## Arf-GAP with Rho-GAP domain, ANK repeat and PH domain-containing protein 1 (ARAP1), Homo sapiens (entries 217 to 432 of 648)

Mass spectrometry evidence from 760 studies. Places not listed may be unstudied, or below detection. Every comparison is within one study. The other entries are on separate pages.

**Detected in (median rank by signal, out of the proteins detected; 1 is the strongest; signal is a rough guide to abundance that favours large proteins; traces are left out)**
* carotid atherosclerotic plaque | #2200 of 4400 (1 study)
* metastatic pancreatic ductal adenocarcinoma tumor | #2700 of 7000 (1 study)
* naive T cells | #2400 of 5400 (1 study)
* sonicate fluid | #1700 of 2700 (1 study)
* iPSC-derived cardiomyocytes | #2600 of 6500 (3 studies, 2100 to 2900)
* tonsil | #2300 of 5000 (1 study)
* umbilical vein endothelial cells | #2600 of 6500 (1 study)
* 1321N1 cells | #3400 of 11000 (1 study)
* dermis | #1700 of 2500 (2 studies, 1500 to 1800)
* bone marrow plasma cells | #2500 of 5900 (1 study)
* mature monocyte-derived dendritic cells | #2000 of 3800 (1 study)
* iPSC-derived retinal pigment epithelium | #2900 of 7600 (1 study)
* AC16 cells | #2700 of 6500 (2 studies, 2400 to 3000)
* MM.1S cells | #2700 of 6400 (6 studies, 1500 to 3400)
* oral squamous cell carcinoma | #2300 of 4600 (1 study)
* PSN1 cells | #3200 of 8900 (1 study)
* stem cell-derived cardiomyocyte aggregates | #2100 of 4000 (1 study)
* synovial fibroblasts | #2600 of 6000 (1 study)
* JHOC-5 cells | #2800 of 6900 (2 studies, 2300 to 3300)
* Ishikawa cells | #2800 of 6800 (1 study)
* medulloblastoma | #3000 of 7700 (2 studies, 2800 to 3100)
* liver endothelial cells | #3100 of 8400 (1 study)
* endothelial colony forming cells | #3100 of 8300 (1 study)
* limbal epithelial stem cells | #2200 of 4100 (1 study)
* exocrine pancreas | #2600 of 5800 (2 studies, 2400 to 2800)
* exocrine pancreas parenchyma | #2600 of 5900 (1 study)
* hESC-derived organoids | #2900 of 7200 (1 study)
* DLD-1 cells | #2300 of 4600 (7 studies, 1700 to 3900)
* articular chondrocytes | #2900 of 7200 (1 study)
* Burkitt lymphoma tumor | #2400 of 4900 (1 study)
* colorectal tumor | #3100 of 8000 (2 studies, 2200 to 4000)
* MIA PaCa-2 cells | #3000 of 7700 (2 studies, 2700 to 3400)
* esophagus | #2300 of 4600 (2 studies, 2200 to 2400)
* DAOY cells | #2700 of 5900 (2 studies, 2500 to 2900)
* SNU-C5 cells (Homo sapiens with Escherichia coli) | #3300 of 9100 (1 study)
* pluripotent stem cells | #2600 of 5600 (1 study)
* brain microvascular endothelial cells | #2600 of 5300 (3 studies, 2500 to 3500)
* iPSC-derived cardiomyocyte differentiation culture | #2300 of 4400 (1 study)
* MCF7 and T47D cells | #3000 of 7400 (1 study)
* MCF10A cells | #3000 of 7300 (4 studies, 1800 to 3700)
* Mast97 cells | #3300 of 8700 (1 study)
* LNCaP cells | #2800 of 6300 (5 studies, 2500 to 4200)
* MCF-7 cells | #2900 of 6500 (18 studies, middle half 2400 to 3200)
* KG-1 cells | #2700 of 6000 (1 study)
* HFF-1 cells (Homo sapiens with Human betaherpesvirus 5) | #2500 of 5100 (1 study)
* Huh7 cells (Homo sapiens with SARS coronavirus) | #2900 of 6500 (1 study)
* 22Rv1 cells | #2600 of 5500 (4 studies, 1900 to 3500)
* blood | #2100 of 3400 (1 study)
* MAST109 cells | #3300 of 8700 (1 study)
* organotypic epidermis | #2900 of 6700 (1 study)
* U2OS cells | #2900 of 6700 (12 studies, middle half 2300 to 3600)
* memory T cells | #2700 of 5500 (1 study)
* mammary epithelial and breast cancer cell lines | #2400 of 4300 (1 study)
* HUVEC | #3300 of 8500 (3 studies, 1600 to 3600)
* SaOS-2 cells | #2600 of 5400 (2 studies, 2400 to 2900)
* GAMG cells | #3000 of 7000 (2 studies, 2900 to 3100)
* retinal pigment epithelium | #3000 of 7100 (1 study)
* monocyte-derived mature dendritic cells | #2300 of 3900 (1 study)
* IGROV1 cells | #2600 of 5200 (1 study)
* bone marrow mesenchymal stromal cells | #2800 of 5800 (1 study)
* HAP1 cells | #3100 of 7100 (10 studies, middle half 2800 to 3400)
* TIG-3 cells | #3000 of 6700 (1 study)
* urinary bladder | #2500 of 4600 (1 study)
* COR-L24 cells | #3400 of 8500 (1 study)
* stem cell-derived cerebral organoids | #2800 of 5600 (1 study)
* OPM-2 cells | #3300 of 8100 (1 study)
* ChiPS4 cells | #2300 of 3900 (1 study)
* BT-474 cells | #2900 of 6100 (3 studies, 1800 to 3800)
* mobilized peripheral blood CD34+ cells | #3400 of 8300 (1 study)
* HepAD38 cells | #2500 of 4400 (1 study)
* SiHa cells (Homo sapiens with Human papillomavirus type 16) | #2300 of 3900 (1 study)
* HFF-1 cells | #2700 of 5400 (3 studies, 2300 to 3200)
* MEG-01 cells | #3200 of 7300 (2 studies, 2800 to 3600)
* Ewing sarcoma cells | #3200 of 7300 (1 study)
* epidermis of skin equivalent | #2300 of 3700 (1 study)
* HBEC3-KT cells | #2600 of 4600 (1 study)
* kidney tubulointerstitium | #3100 of 6800 (1 study)
* SIG-M5 cells | #2900 of 5800 (1 study)
* intestinal epithelial cell monolayers | #2800 of 5500 (1 study)
* meninges | #2100 of 3100 (1 study)
* SNU-C5 cells | #3400 of 8000 (1 study)
* JeKo-1 cells | #2800 of 5500 (1 study)
* cultured cancer cells | #3500 of 8300 (1 study)
* BJ-5ta cells | #3000 of 6400 (1 study)
* leukemic stem/progenitor cells | #3400 of 7800 (1 study)
* endothelial cells | #2500 of 4300 (1 study)
* pancreatic stellate cells | #2500 of 4200 (1 study)
* THP-1 cells (Homo sapiens with Mycobacterium marinum) | #2100 of 3100 (1 study)
* SH-SY5Y cells | #3300 of 7500 (12 studies, middle half 2700 to 3800)
* HEK293T cells (Homo sapiens with Severe acute respiratory syndrome coronavirus 2) | #2800 of 5200 (1 study)
* A2780 cells | #3300 of 7600 (2 studies, 2100 to 4600)
* Hs 578T cells | #2800 of 5500 (1 study)
* CaOV3 cells | #2700 of 5000 (1 study)
* Kasumi-1 cells | #2600 of 4500 (3 studies, 2400 to 3100)
* dental pulp stem cells | #2500 of 4400 (1 study)
* colon | #3000 of 5800 (2 studies, 1800 to 4100)
* 3D bone model | #2200 of 3300 (1 study)
* iPSC-derived astrocytes (Homo sapiens with JC polyomavirus) | #3400 of 7600 (1 study)
* ovarian carcinoma | #2600 of 4400 (1 study)
* A-498 cells | #3400 of 7400 (1 study)
* A549 cells | #3300 of 7300 (17 studies, middle half 2900 to 3800)
* SCC13 cells | #2600 of 4400 (1 study)
* iPSC-derived neurons | #3400 of 7500 (2 studies, 3100 to 3700)
* bone marrow stromal stem cells | #2400 of 3700 (1 study)
* Calu-3 cells (Homo sapiens with Severe acute respiratory syndrome coronavirus 2) | #3400 of 7400 (3 studies, 3200 to 5200)
* HL-60 cells | #3000 of 5700 (3 studies, 2200 to 3300)
* lung microvascular endothelial cells | #2700 of 4600 (1 study)
* SW620 cells | #3300 of 6800 (3 studies, 2600 to 3500)
* hepatocyte-like cells | #2300 of 3300 (1 study)
* cardiac organoids | #2900 of 5200 (2 studies, 2100 to 3600)
* skin fibroblasts | #2600 of 4400 (5 studies, 1800 to 3400)
* OMM2.5 cells | #2300 of 3400 (1 study)
* MelJuSo cells | #3200 of 6700 (1 study)
* lymphoma cell lines | #3800 of 9100 (1 study)
* HEK293T cells | #3400 of 7000 (22 studies, middle half 2600 to 4000)
* low-grade serous ovarian cancer cells | #2300 of 3400 (1 study)
* PNT1A cells | #2900 of 5300 (1 study)
* H4 cells | #2900 of 5100 (1 study)
* SET-2 cells | #3100 of 5900 (1 study)
* mesangial cells | #3300 of 6800 (1 study)
* colorectal adenoma | #3200 of 6300 (2 studies, 2600 to 3800)
* iPSC-derived myoblasts | #3000 of 5700 (1 study)
* occipital artery | #2600 of 4200 (1 study)
* N/TERT keratinocytes | #2800 of 4700 (1 study)
* OE33 cells | #2800 of 4600 (2 studies, 2400 to 3100)
* MFM223 and MDA-MB-231 cells | #3400 of 6900 (1 study)
* hepatic stellate cells | #3300 of 6400 (1 study)
* coronary artery endothelial cells | #2800 of 4800 (2 studies, 2700 to 3000)
* keratinocytes | #2800 of 4600 (2 studies, 2200 to 3400)
* kidney tubules | #2900 of 5000 (1 study)
* MOLT-4 cells | #3200 of 6100 (1 study)
* blood outgrowth endothelial cells | #3800 of 8300 (1 study)
* naive pluripotent stem cells | #2700 of 4300 (1 study)
* Huh7 cells (Homo sapiens with Severe acute respiratory syndrome coronavirus 2) | #3200 of 5900 (2 studies, 2300 to 4100)
* A549-hACE2 cells (Homo sapiens with Severe acute respiratory syndrome coronavirus 2) | #3400 of 6700 (1 study)
* bladder cancer cell lines | #2900 of 4900 (1 study)
* UT-7 cells | #3200 of 5900 (1 study)
* A549-hACE2 cells | #3400 of 6700 (1 study)
* ES-2 cells | #2900 of 4800 (1 study)
* Jurkat cells | #3600 of 7500 (8 studies, middle half 2900 to 4300)
* HCT-15 cells | #3100 of 5400 (1 study)
* A375 cells | #3300 of 6100 (9 studies, middle half 2900 to 3500)
* colon organoids | #3100 of 5400 (2 studies, 1800 to 4400)
* 2-cell embryo | #3300 of 6100 (1 study)
* iPSC-derived midbrain progenitor cells | #3500 of 6700 (1 study)
* enteroids | #3400 of 6300 (1 study)
* germinal vesicle oocytes | #3300 of 6000 (1 study)
* A549 cells (Homo sapiens with Influenza A virus) | #4000 of 8800 (2 studies, 3800 to 4200)
* skeletal muscle | #3000 of 4900 (2 studies, 2800 to 3200)
* H460 cells | #3500 of 6500 (1 study)
* cultured breast cell line | #3600 of 6900 (1 study)
* LX-2 cells | #3700 of 7300 (2 studies, 2600 to 4800)
* liver sinusoidal endothelial cells | #3600 of 6800 (1 study)
* A549 cells (Homo sapiens with Simian adenovirus Y25 with Severe acute respiratory syndrome coronavirus 2) | #3500 of 6400 (1 study)
* T cells | #3000 of 4800 (4 studies, 520 to 3400)
* A1847 cells | #2900 of 4400 (1 study)
* CD34+ bone marrow cells | #2800 of 4100 (1 study)
* HCT116 cells | #3600 of 6700 (13 studies, middle half 3100 to 4300)
* LM3 cells | #3200 of 5300 (1 study)
* jejunal enteroids | #3600 of 6700 (1 study)
* U251 cells | #3600 of 6600 (2 studies, 3500 to 3700)
* peripheral blood leukocytes | #2800 of 4100 (1 study)
* HEK293 cells | #3700 of 7100 (22 studies, middle half 3200 to 4400)
* KM12 cells | #2900 of 4300 (1 study)
* HEK293 Flp-In cells | #4100 of 8400 (1 study)
* prefrontal cortex | #4100 of 8500 (1 study)
* SK-MEL-2 cells | #3600 of 6600 (1 study)
* cultured adipocytes | #3400 of 6000 (1 study)
* pancreatic neuroendocrine neoplasm | #3700 of 7000 (1 study)
* NCI-H2030 cells | #3300 of 5600 (2 studies, 3300 to 3400)
* diffuse intrinsic pontine glioma cells | #2900 of 4100 (1 study)
* KM12C cells | #3700 of 6800 (1 study)
* skin organoid epidermis | #3800 of 7100 (1 study)
* SK-N-BE(2) cells | #3600 of 6600 (2 studies, 3100 to 4200)
* liver | #3300 of 5300 (7 studies, 100 to 3800)
* KYSE-270 cells | #4100 of 8300 (1 study)
* SK-MEL-28 cells | #4700 of 11000 (1 study)
* 293T cells | #3900 of 7600 (1 study)
* SEM cells | #4100 of 8100 (1 study)
* valve interstitial cells | #3900 of 7600 (1 study)
* kidney organoids | #2900 of 4200 (1 study)
* blastocyst | #3400 of 5800 (1 study)
* 293T cells (Homo sapiens with Severe acute respiratory syndrome coronavirus 2) | #4000 of 7600 (1 study)
* HEL92.1.7 cells | #3500 of 5800 (1 study)
* SK-N-BE(2) cells (Homo sapiens with Human alphaherpesvirus 3) | #3400 of 5600 (1 study)
* LPS141 cells | #3700 of 6600 (1 study)
* ERα-CALUX cells | #3200 of 4700 (1 study)
* EA.hy926 cells | #4100 of 7900 (2 studies, 3900 to 4300)
* kidney cortex | #3600 of 6200 (1 study)
* NIH:OVCAR-3 cells | #3300 of 4900 (1 study)
* patient-derived tumoroids | #3800 of 6600 (1 study)
* Huh7 cells | #4000 of 7500 (8 studies, middle half 3600 to 4400)
* soleus muscle | #3500 of 5800 (1 study)
* AMO-1 cells | #3400 of 5300 (1 study)
* colon mucosa | #3300 of 4900 (1 study)
* Huh7 cells (Homo sapiens with MERS coronavirus) | #3900 of 6900 (1 study)
* OVCAR-3 cells | #4400 of 8700 (2 studies, 3800 to 4900)
* cerebral organoids | #4000 of 7200 (2 studies, 2800 to 5200)
* Flp-In 293 cells | #4100 of 7700 (1 study)
* BLM cells | #4100 of 7700 (1 study)
* colorectal cancer organoids | #3800 of 6300 (2 studies, 3600 to 3900)
* anterior lens capsule | #3500 of 5500 (1 study)
* pancreas | #3500 of 5400 (2 studies, 2800 to 4200)
* T-REx-293 cells | #4500 of 8900 (1 study)
* bronchial epithelial cells (Homo sapiens with Severe acute respiratory syndrome-related coronavirus) | #3500 of 5400 (1 study)
* HUVEC-CS cells | #3700 of 5900 (1 study)
* OV81.2 cells | #4100 of 7200 (1 study)
* bronchial epithelial cells (Homo sapiens with Severe acute respiratory syndrome coronavirus 2) | #3500 of 5400 (1 study)
* T47D cells | #3700 of 5900 (3 studies, 2100 to 4200)
* LP-1 cells | #4400 of 8100 (1 study)
* H1299 cells | #4200 of 7500 (2 studies, 3500 to 4900)
* granulosa cells | #3700 of 5700 (1 study)
* bronchial epithelial cells | #3600 of 5500 (1 study)
* left ventricle | #4000 of 6700 (2 studies, 3000 to 5000)
* substantia nigra | #3600 of 5200 (1 study)
* SK-MEL-147 cells | #4400 of 8000 (1 study)